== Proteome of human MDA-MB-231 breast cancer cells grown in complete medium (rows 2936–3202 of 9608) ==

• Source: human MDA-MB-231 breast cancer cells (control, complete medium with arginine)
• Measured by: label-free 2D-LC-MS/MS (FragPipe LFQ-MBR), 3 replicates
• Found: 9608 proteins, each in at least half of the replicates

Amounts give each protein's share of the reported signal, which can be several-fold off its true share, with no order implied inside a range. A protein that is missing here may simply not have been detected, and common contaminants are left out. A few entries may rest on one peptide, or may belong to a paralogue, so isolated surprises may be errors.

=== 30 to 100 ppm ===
{"id": "ALG5", "protein name": "Dolichyl-phosphate beta-glucosyltransferase"}
{"id": "ARHGAP29", "protein name": "Rho GTPase-activating protein 29"}
{"id": "BABAM2", "protein name": "BRISC and BRCA1-A complex member 2"}
{"id": "BAD", "protein name": "Bcl2-associated agonist of cell death"}
{"id": "BRMS1", "protein name": "Breast cancer metastasis-suppressor 1"}
{"id": "CADM1", "protein name": "Cell adhesion molecule 1"}
{"id": "CC2D1B", "protein name": "Coiled-coil and C2 domain-containing protein 1B"}
{"id": "CCDC93", "protein name": "Coiled-coil domain-containing protein 93"}
{"id": "CGGBP1", "protein name": "CGG triplet repeat-binding protein 1"}
{"id": "CHCHD1", "protein name": "Small ribosomal subunit protein mS37"}
{"id": "CRNKL1", "protein name": "Crooked neck-like protein 1"}
{"id": "CUSTOS", "protein name": "Protein CUSTOS"}
{"id": "DAP", "protein name": "Death-associated protein 1"}
{"id": "DHX16", "protein name": "Pre-mRNA-splicing factor ATP-dependent RNA helicase DHX16"}
{"id": "DHX36", "protein name": "ATP-dependent DNA/RNA helicase DHX36"}
{"id": "DNAJC13", "protein name": "DnaJ homolog subfamily C member 13"}
{"id": "ELMO2", "protein name": "Engulfment and cell motility protein 2"}
{"id": "ENST00000238341.5", "protein name": ""}
{"id": "ENST00000309092.7", "protein name": ""}
{"id": "ENST00000344921.6", "protein name": ""}
{"id": "ENST00000354719.6", "protein name": ""}
{"id": "ENST00000366731.5", "protein name": ""}
{"id": "ENST00000453444.2", "protein name": ""}
{"id": "ENST00000511664.1", "protein name": ""}
{"id": "ENST00000513346.1", "protein name": ""}
{"id": "ENST00000525042.1", "protein name": ""}
{"id": "EXOC1", "protein name": "Exocyst complex component 1"}
{"id": "EXOC3", "protein name": "Exocyst complex component 3"}
{"id": "GLYR1", "protein name": "Cytokine-like nuclear factor N-PAC"}
{"id": "GNL2", "protein name": "Nucleolar GTP-binding protein 2"}
{"id": "GOLGA3", "protein name": "Golgin subfamily A member 3"}
{"id": "GORASP1", "protein name": "Golgi reassembly-stacking protein 1"}
{"id": "GTF2A2", "protein name": "Transcription initiation factor IIA subunit 2"}
{"id": "HIGD1A", "protein name": "HIG1 domain family member 1A, mitochondrial"}
{"id": "HMGCL", "protein name": "Hydroxymethylglutaryl-CoA lyase, mitochondrial"}
{"id": "HYPK", "protein name": "Huntingtin-interacting protein K"}
{"id": "KYNU", "protein name": "Kynureninase"}
{"id": "L1CAM", "protein name": "Neural cell adhesion molecule L1"}
{"id": "LATS1", "protein name": "Serine/threonine-protein kinase LATS1"}
{"id": "LCP1", "protein name": "Plastin-2"}
{"id": "LRPAP1", "protein name": "Alpha-2-macroglobulin receptor-associated protein"}
{"id": "LSS", "protein name": "Lanosterol synthase"}
{"id": "MBD2", "protein name": "Methyl-CpG-binding domain protein 2"}
{"id": "MGST2", "protein name": "Microsomal glutathione S-transferase 2"}
{"id": "MMGT1", "protein name": "ER membrane protein complex subunit 5"}
{"id": "MON1A", "protein name": "Vacuolar fusion protein MON1 homolog A"}
{"id": "MRPL34", "protein name": "Large ribosomal subunit protein bL34m"}
{"id": "NECAP1", "protein name": "Adaptin ear-binding coat-associated protein 1"}
{"id": "NEMP1", "protein name": "Nuclear envelope integral membrane protein 1"}
{"id": "NUMB", "protein name": "Protein numb homolog"}
{"id": "PIGK", "protein name": "GPI-anchor transamidase"}
{"id": "PPAN", "protein name": "Suppressor of SWI4 1 homolog"}
{"id": "PPFIBP1", "protein name": "Liprin-beta-1"}
{"id": "PUS7", "protein name": "Pseudouridylate synthase 7 homolog"}
{"id": "RAB27A", "protein name": "Ras-related protein Rab-27A"}
{"id": "RBM27", "protein name": "RNA-binding protein 27"}
{"id": "REX1BD", "protein name": "Required for excision 1-B domain-containing protein"}
{"id": "RNF14", "protein name": "E3 ubiquitin-protein ligase RNF14"}
{"id": "SAAL1", "protein name": "Protein SAAL1"}
{"id": "SCLY", "protein name": "Selenocysteine lyase"}
{"id": "SETX", "protein name": "Probable helicase senataxin"}
{"id": "SPAG7", "protein name": "Sperm-associated antigen 7"}
{"id": "SSU72", "protein name": "RNA polymerase II subunit A C-terminal domain phosphatase SSU72"}
{"id": "STAU2", "protein name": "Double-stranded RNA-binding protein Staufen homolog 2"}
{"id": "STRN", "protein name": "Striatin"}
{"id": "SYNJ2", "protein name": "Synaptojanin-2"}
{"id": "TAOK3", "protein name": "Serine/threonine-protein kinase TAO3"}
{"id": "TAP2", "protein name": "Antigen peptide transporter 2"}
{"id": "TARS2", "protein name": "Threonine--tRNA ligase, mitochondrial"}
{"id": "TBC1D13", "protein name": "TBC1 domain family member 13"}
{"id": "TMED1", "protein name": "Transmembrane emp24 domain-containing protein 1"}
{"id": "TRIM47", "protein name": "E3 ubiquitin-protein ligase TRIM47"}
{"id": "TRMT1L", "protein name": "tRNA (guanine(27)-N(2))-dimethyltransferase"}
{"id": "TUBGCP2", "protein name": "Gamma-tubulin complex component 2"}
{"id": "UTP4", "protein name": "U3 small nucleolar RNA-associated protein 4 homolog"}
{"id": "VPS33B", "protein name": "Vacuolar protein sorting-associated protein 33B"}
{"id": "WASHC2A", "protein name": "WASH complex subunit 2A"}
{"id": "YIPF6", "protein name": "Protein YIPF6"}

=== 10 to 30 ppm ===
{"id": "ABHD12", "description": "Lysophosphatidylserine lipase ABHD12"}
{"id": "ACAP2", "description": "Arf-GAP with coiled-coil, ANK repeat and PH domain-containing protein 2"}
{"id": "ACBD5", "description": "Acyl-CoA-binding domain-containing protein 5"}
{"id": "ACBD6", "description": "Acyl-CoA-binding domain-containing protein 6"}
{"id": "ACOT1", "description": "Acyl-coenzyme A thioesterase 1"}
{"id": "ACSS3", "description": "Acyl-CoA synthetase short-chain family member 3, mitochondrial"}
{"id": "ACYP1", "description": "Acylphosphatase-1"}
{"id": "ADISSP", "description": "Adipose-secreted signaling protein"}
{"id": "ADNP", "description": "Activity-dependent neuroprotector homeobox protein"}
{"id": "AK6", "description": "Adenylate kinase isoenzyme 6"}
{"id": "AKAP1", "description": "A-kinase anchor protein 1, mitochondrial"}
{"id": "ANO10", "description": "Anoctamin-10"}
{"id": "ARHGAP17", "description": "Rho GTPase-activating protein 17"}
{"id": "ARHGAP45", "description": "Rho GTPase-activating protein 45"}
{"id": "ARMC1", "description": "Armadillo repeat-containing protein 1"}
{"id": "ARMCX3", "description": "Armadillo repeat-containing X-linked protein 3"}
{"id": "ASAP1", "description": "Arf-GAP with SH3 domain, ANK repeat and PH domain-containing protein 1"}
{"id": "ATG7", "description": "Ubiquitin-like modifier-activating enzyme ATG7"}
{"id": "ATP13A1", "description": "Endoplasmic reticulum transmembrane helix translocase"}
{"id": "BCL2L13", "description": "Bcl-2-like protein 13"}
{"id": "BCS1L", "description": "Mitochondrial chaperone BCS1"}
{"id": "BNIP1", "description": "Vesicle transport protein SEC20"}
{"id": "BTAF1", "description": "TATA-binding protein-associated factor 172"}
{"id": "BUD31", "description": "Protein BUD31 homolog"}
{"id": "C17orf75", "description": "Protein Njmu-R1"}
{"id": "CCDC43", "description": "Coiled-coil domain-containing protein 43"}
{"id": "CCDC59", "description": "Thyroid transcription factor 1-associated protein 26"}
{"id": "CCNK", "description": "Cyclin-K"}
{"id": "CD276", "description": "CD276 antigen"}
{"id": "CD2BP2", "description": "CD2 antigen cytoplasmic tail-binding protein 2"}
{"id": "CDC27", "description": "Cell division cycle protein 27 homolog"}
{"id": "CDK12", "description": "Cyclin-dependent kinase 12"}
{"id": "CDK9", "description": "Cyclin-dependent kinase 9"}
{"id": "CEP85L", "description": "Centrosomal protein of 85 kDa-like"}
{"id": "CETN2", "description": "Centrin-2"}
{"id": "CHD3", "description": "Chromodomain-helicase-DNA-binding protein 3"}
{"id": "CIAO2B", "description": "Cytosolic iron-sulfur assembly component 2B"}
{"id": "COG1", "description": "Conserved oligomeric Golgi complex subunit 1"}
{"id": "COQ6", "description": "Ubiquinone biosynthesis monooxygenase COQ6, mitochondrial"}
{"id": "COX15", "description": "Heme A synthase COX15"}
{"id": "CSNK1E", "description": "Casein kinase I isoform epsilon"}
{"id": "CWF19L1", "description": "CWF19-like protein 1"}
{"id": "DDX55", "description": "ATP-dependent RNA helicase DDX55"}
{"id": "DHX8", "description": "ATP-dependent RNA helicase DHX8"}
{"id": "DNAAF5", "description": "Dynein axonemal assembly factor 5"}
{"id": "DNAH2", "description": "Dynein axonemal heavy chain 2"}
{"id": "DNAJB12", "description": "DnaJ homolog subfamily B member 12"}
{"id": "DUSP12", "description": "Dual specificity protein phosphatase 12"}
{"id": "DYNLT1", "description": "Dynein light chain Tctex-type 1"}
{"id": "EIF1AD", "description": "Probable RNA-binding protein EIF1AD"}
{"id": "EIF4G3", "description": "Eukaryotic translation initiation factor 4 gamma 3"}
{"id": "ELP3", "description": "Elongator complex protein 3"}
{"id": "ENST00000216465.5", "description": ""}
{"id": "ENST00000262112.6", "description": ""}
{"id": "ENST00000306329.11", "description": ""}
{"id": "ENST00000310827.4", "description": ""}
{"id": "ENST00000318218.6", "description": ""}
{"id": "ENST00000359576.5", "description": ""}
{"id": "ENST00000372425.4", "description": ""}
{"id": "ENST00000374493.3", "description": ""}
{"id": "ENST00000380494.5", "description": ""}
{"id": "ENST00000392059.1", "description": ""}
{"id": "ENST00000416651.1", "description": ""}
{"id": "ENST00000418265.1", "description": ""}
{"id": "ENST00000431526.1", "description": ""}
{"id": "ENST00000435667.2", "description": ""}
{"id": "ENST00000529574.1", "description": ""}
{"id": "ENST00000532219.1", "description": ""}
{"id": "ENST00000556387.1", "description": ""}
{"id": "ENST00000556710.1", "description": ""}
{"id": "ENST00000600377.1", "description": ""}
{"id": "ENST00000607838.1", "description": ""}
{"id": "ERGIC2", "description": "Endoplasmic reticulum-Golgi intermediate compartment protein 2"}
{"id": "FAM91A1", "description": "Protein FAM91A1"}
{"id": "FN3KRP", "description": "Ketosamine-3-kinase"}
{"id": "FOSL1", "description": "Fos-related antigen 1"}
{"id": "FUNDC2", "description": "FUN14 domain-containing protein 2"}
{"id": "GABPA", "description": "GA-binding protein alpha chain"}
{"id": "GALC", "description": "Galactocerebrosidase"}
{"id": "GALNT3", "description": "Polypeptide N-acetylgalactosaminyltransferase 3"}
{"id": "GIT1", "description": "ARF GTPase-activating protein GIT1"}
{"id": "GOLPH3", "description": "Golgi phosphoprotein 3"}
{"id": "IGFBP4", "description": "Insulin-like growth factor-binding protein 4"}
{"id": "INTS3", "description": "Integrator complex subunit 3"}
{"id": "IQGAP3", "description": "Ras GTPase-activating-like protein IQGAP3"}
{"id": "KCMF1", "description": "E3 ubiquitin-protein ligase KCMF1"}
{"id": "KTI12", "description": "Protein KTI12 homolog"}
{"id": "KYAT3", "description": "Kynurenine--oxoglutarate transaminase 3"}
{"id": "LLGL1", "description": "Lethal(2) giant larvae protein homolog 1"}
{"id": "MAFF", "description": "Transcription factor MafF"}
{"id": "MAN2B1", "description": "Lysosomal alpha-mannosidase"}
{"id": "MAP4K5", "description": "Mitogen-activated protein kinase kinase kinase kinase 5"}
{"id": "MDN1", "description": "Midasin"}
{"id": "MEAK7", "description": "MTOR-associated protein MEAK7"}
{"id": "MEPCE", "description": "7SK snRNA methylphosphate capping enzyme"}
{"id": "MINK1", "description": "Misshapen-like kinase 1"}
{"id": "MNAT1", "description": "CDK-activating kinase assembly factor MAT1"}
{"id": "MOCOS", "description": "Molybdenum cofactor sulfurase"}
{"id": "MRPL4", "description": "Large ribosomal subunit protein uL4m"}
{"id": "MRPS25", "description": "Small ribosomal subunit protein mS25"}
{"id": "MTMR10", "description": "Myotubularin-related protein 10"}
{"id": "MYLK", "description": "Myosin light chain kinase, smooth muscle"}
{"id": "NDC80", "description": "Kinetochore protein NDC80 homolog"}
{"id": "NDUFB7", "description": "NADH dehydrogenase [ubiquinone] 1 beta subcomplex subunit 7"}
{"id": "NDUFB9", "description": "NADH dehydrogenase [ubiquinone] 1 beta subcomplex subunit 9"}
{"id": "NEDD4", "description": "E3 ubiquitin-protein ligase NEDD4"}
{"id": "NFATC2", "description": "Nuclear factor of activated T-cells, cytoplasmic 2"}
{"id": "NKRF", "description": "NF-kappa-B-repressing factor"}
{"id": "NQO2", "description": "Ribosyldihydronicotinamide dehydrogenase [quinone]"}
{"id": "NR2C2AP", "description": "Nuclear receptor 2C2-associated protein"}
{"id": "NRBP1", "description": "Nuclear receptor-binding protein"}
{"id": "NT5DC1", "description": "5'-nucleotidase domain-containing protein 1"}
{"id": "OTUD4", "description": "OTU domain-containing protein 4"}
{"id": "PALS2", "description": "Protein PALS2"}
{"id": "PATL1", "description": "Protein PAT1 homolog 1"}
{"id": "PBK", "description": "Lymphokine-activated killer T-cell-originated protein kinase"}
{"id": "PFN3", "description": "Profilin-3"}
{"id": "PHIP", "description": "PH-interacting protein"}
{"id": "PLAUR", "description": "Urokinase plasminogen activator surface receptor"}
{"id": "PM20D2", "description": "Xaa-Arg dipeptidase"}
{"id": "POLR1A", "description": "DNA-directed RNA polymerase I subunit RPA1"}
{"id": "PPFIA1", "description": "Liprin-alpha-1"}
{"id": "PPP4R1", "description": "Serine/threonine-protein phosphatase 4 regulatory subunit 1"}
{"id": "PPP4R2", "description": "Serine/threonine-protein phosphatase 4 regulatory subunit 2"}
{"id": "PRKCD", "description": "Protein kinase C delta type"}
{"id": "PROSER2", "description": "Proline and serine-rich protein 2"}
{"id": "PRPF38B", "description": "Pre-mRNA-splicing factor 38B"}
{"id": "PTDSS2", "description": "Phosphatidylserine synthase 2"}
{"id": "PWP1", "description": "Periodic tryptophan protein 1 homolog"}
{"id": "QPCTL", "description": "Glutaminyl-peptide cyclotransferase-like protein"}
{"id": "RABEPK", "description": "Rab9 effector protein with kelch motifs"}
{"id": "RABL3", "description": "Rab-like protein 3"}
{"id": "RAMAC", "description": "RNA guanine-N7 methyltransferase activating subunit"}
{"id": "RAP1A", "description": "Ras-related protein Rap-1A"}
{"id": "RBBP6", "description": "E3 ubiquitin-protein ligase RBBP6"}
{"id": "RBM12B", "description": "RNA-binding protein 12B"}
{"id": "RBM26", "description": "RNA-binding protein 26"}
{"id": "RBMS1", "description": "RNA-binding motif, single-stranded-interacting protein 1"}
{"id": "RBMXL1", "description": "RNA binding motif protein, X-linked-like-1"}
{"id": "RDH14", "description": "Retinol dehydrogenase 14"}
{"id": "RFK", "description": "Riboflavin kinase"}
{"id": "RHOF", "description": "Rho-related GTP-binding protein RhoF"}
{"id": "RNASEH2B", "description": "Ribonuclease H2 subunit B"}
{"id": "RPP30", "description": "Ribonuclease P protein subunit p30"}
{"id": "RRM2", "description": "Ribonucleoside-diphosphate reductase subunit M2"}
{"id": "SCPEP1", "description": "Retinoid-inducible serine carboxypeptidase"}
{"id": "SDF2", "description": "Stromal cell-derived factor 2"}
{"id": "SELENBP1", "description": "Methanethiol oxidase"}
{"id": "SLC25A25", "description": "Mitochondrial adenyl nucleotide antiporter SLC25A25"}
{"id": "SLC2A3", "description": "Solute carrier family 2, facilitated glucose transporter member 3"}
{"id": "SLC30A1", "description": "Proton-coupled zinc antiporter SLC30A1"}
{"id": "SLC35E1", "description": "Solute carrier family 35 member E1"}
{"id": "SMC4", "description": "Structural maintenance of chromosomes protein 4"}
{"id": "SNTB2", "description": "Beta-2-syntrophin"}
{"id": "SNX8", "description": "Sorting nexin-8"}
{"id": "SNX9", "description": "Sorting nexin-9"}
{"id": "SPC24", "description": "Kinetochore protein Spc24"}
{"id": "SPECC1L", "description": "Cytospin-A"}
{"id": "SRA1", "description": "Steroid receptor RNA activator 1"}
{"id": "SRGAP1", "description": "SLIT-ROBO Rho GTPase-activating protein 1"}
{"id": "SRXN1", "description": "Sulfiredoxin-1"}
{"id": "SVIP", "description": "Small VCP/p97-interacting protein"}
{"id": "TACC1", "description": "Transforming acidic coiled-coil-containing protein 1"}
{"id": "TBK1", "description": "Serine/threonine-protein kinase TBK1"}
{"id": "TMEM205", "description": "Transmembrane protein 205"}
{"id": "TMEM65", "description": "Transmembrane protein 65"}
{"id": "TNFRSF10A", "description": "Tumor necrosis factor receptor superfamily member 10A"}
{"id": "TNKS", "description": "Poly [ADP-ribose] polymerase tankyrase-1"}
{"id": "TOR4A", "description": "Torsin-4A"}
{"id": "TP53BP2", "description": "Apoptosis-stimulating of p53 protein 2"}
{"id": "TPBG", "description": "Trophoblast glycoprotein"}
{"id": "TRIM21", "description": "E3 ubiquitin-protein ligase TRIM21"}
{"id": "TRIO", "description": "Triple functional domain protein"}
{"id": "TRMT61A", "description": "tRNA (adenine(58)-N(1))-methyltransferase catalytic subunit TRMT61A"}
{"id": "TTC27", "description": "Tetratricopeptide repeat protein 27"}
{"id": "TTC4", "description": "Tetratricopeptide repeat protein 4"}
{"id": "TUT7", "description": "Terminal uridylyltransferase 7"}
{"id": "TXNL4A", "description": "Thioredoxin-like protein 4A"}
{"id": "UBASH3B", "description": "Ubiquitin-associated and SH3 domain-containing protein B"}
{"id": "UBE2Q1", "description": "Ubiquitin-conjugating enzyme E2 Q1"}
{"id": "UBE2R2", "description": "Ubiquitin-conjugating enzyme E2 R2"}
{"id": "USP24", "description": "Ubiquitin carboxyl-terminal hydrolase 24"}
{"id": "UTP11", "description": "Probable U3 small nucleolar RNA-associated protein 11"}
{"id": "UTP23", "description": "rRNA-processing protein UTP23 homolog"}
{"id": "VMA21", "description": "Vacuolar ATPase assembly integral membrane protein VMA21"}
{"id": "VPS45", "description": "Vacuolar protein sorting-associated protein 45"}
{"id": "XPO4", "description": "Exportin-4"}
{"id": "YARS2", "description": "Tyrosine--tRNA ligase, mitochondrial"}
{"id": "ZCCHC8", "description": "Zinc finger CCHC domain-containing protein 8"}